== Coiled-coil domain-containing protein 12 (ccdc-12) in Caenorhabditis elegans [Q95XJ1] ==

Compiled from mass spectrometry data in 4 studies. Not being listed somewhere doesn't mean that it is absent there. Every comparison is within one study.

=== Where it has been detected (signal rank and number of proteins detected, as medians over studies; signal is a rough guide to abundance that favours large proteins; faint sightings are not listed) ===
- gonad  #1800 of 2700 (1 study)
- whole animal  #2700 of 5200 (2 studies)

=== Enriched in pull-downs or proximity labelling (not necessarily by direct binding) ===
- streptavidin pull-downs of biotinylated proteins from whole Caenorhabditis elegans animals | DAF-16::TurboID pull-down in daf-2(e1370) vs control line pull-down | quantified only in DAF-16 daf-2 (n=3)